== Glycerol 3-galactoside ==

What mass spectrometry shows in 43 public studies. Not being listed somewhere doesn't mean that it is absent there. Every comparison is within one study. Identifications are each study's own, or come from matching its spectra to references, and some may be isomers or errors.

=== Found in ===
• blood serum (Mus musculus); 7 studies
• liver (Mus musculus); 5 studies
• blood plasma (Homo sapiens); 3 studies
• blood serum (Homo sapiens); 3 studies
• cerebrospinal fluid (Homo sapiens); 2 studies
• kidney (Mus musculus); 2 studies
• heart (Mus musculus); 2 studies
• inflorescence (Arabidopsis thaliana); 1 study
• leaf (Arabidopsis thaliana); 1 study
• root (Arabidopsis thaliana); 1 study
• cultured cells (Auxenochlorella protothecoides); 1 study
• blood serum (Bos indicus); 1 study
• blood plasma (Bos taurus); 1 study
• uterine fluid (Bos taurus); 1 study
• duodenum (Canis lupus familiaris); 1 study
• ileum (Canis lupus familiaris); 1 study
• colon (Canis lupus familiaris); 1 study
• rectum (Canis lupus familiaris); 1 study
• whole body (Drosophila melanogaster); 1 study
• head (Drosophila melanogaster); 1 study
• feces (Felis catus); 1 study
• MDA-MB-468 cells (Homo sapiens); 1 study
• PC-3 cells (Homo sapiens); 1 study
• K562 cells (Homo sapiens); 1 study
• breast milk (Homo sapiens); 1 study
• liver (Homo sapiens); 1 study
• urine (Homo sapiens); 1 study
• cerebellum (Homo sapiens); 1 study
• inferior temporal gyrus (Homo sapiens); 1 study
• HEK293 cells (Homo sapiens); 1 study
• leaf (Lactuca sativa); 1 study
• pupa (Megachile rotundata); 1 study
• juvenile (Metacarcinus magister); 1 study
• lung (Mus musculus); 1 study
• blood serum (Mus musculus with Pseudomonas aeruginosa); 1 study
• blood plasma (Mus musculus); 1 study
• cecal contents (Mus musculus with Clostridium sporogenes); 1 study
• feces (Mus musculus with Clostridium sporogenes); 1 study
• urine (Mus musculus); 1 study
• cecal contents (Mus musculus with Bacteroides thetaiotaomicron with Clostridium sporogenes with Escherichia coli); 1 study
• cecal contents (Mus musculus with Bacteroides thetaiotaomicron with Clostridium sporogenes with Escherichia coli with Clostridioides difficile); 1 study
• leaf (Ocimum basilicum); 1 study
• duodenum (Rattus norvegicus); 1 study
• ileum (Rattus norvegicus); 1 study
• cultured cells (Saccharomyces cerevisiae); 1 study
• fruit (Solanum lycopersicum); 1 study
• feces (Sus scrofa); 1 study
• feces (Sus scrofa with Escherichia coli); 1 study
• feces (microbial community with Canis lupus familiaris); 1 study

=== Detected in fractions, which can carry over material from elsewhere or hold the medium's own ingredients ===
• cultured cells, culture medium (Escherichia coli); 1 study

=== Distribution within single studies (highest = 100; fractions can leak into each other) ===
• Canis lupus familiaris: ileum 100, duodenum 77, rectum 21, colon 18

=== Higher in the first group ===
• clindamycin with placebo (days 26-28) vs baseline, in feces of healthy adult domestic shorthair cats: 3.6-fold (n=8)
• clindamycin with placebo (end of 21-day treatment) vs baseline, in feces of healthy adult domestic shorthair research cats: 8.7-fold (n=4)
• clindamycin with synbiotic (end of 21-day treatment) vs baseline, in feces of healthy adult domestic shorthair research cats: 5.7-fold (n=7)
• cows with metritis vs matched cows without metritis, on the day of metritis diagnosis, in uterine fluid of Holstein dairy cows: 1.8-fold (n=52)

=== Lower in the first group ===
• 16 h fast vs fed, wild type, in serum of 15-month-old male mice: 7.6-fold (n=6)
• 4 h fast vs fed, wild type, in serum of 15-month-old male mice: 2.7-fold (n=6)
• 16 h fast vs fed, SIRT1 overexpression, in serum of 15-month-old male mice: 8.7-fold (n=7)
• 4 h fast vs fed, SIRT1 overexpression, in serum of 15-month-old male mice: 3.1-fold (n=7); this study has 2 more such comparisons
• 1000 nM methotrexate (24 h) vs vehicle, in human K562 cells: 2.3-fold (n=10)
• homocysteine medium (24 h) vs methionine medium, in human MDA-MB-468 breast cancer cells: 1.5-fold (n=4)
• elf26 vs DMSO mock (6 h), in conditioned medium (exudate) of Arabidopsis thaliana T87 suspension cells: 2.1-fold (n=7)

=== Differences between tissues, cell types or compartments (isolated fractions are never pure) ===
• colon vs ileum, in intestinal contents of healthy adult dogs: 2.5-fold lower (n=6)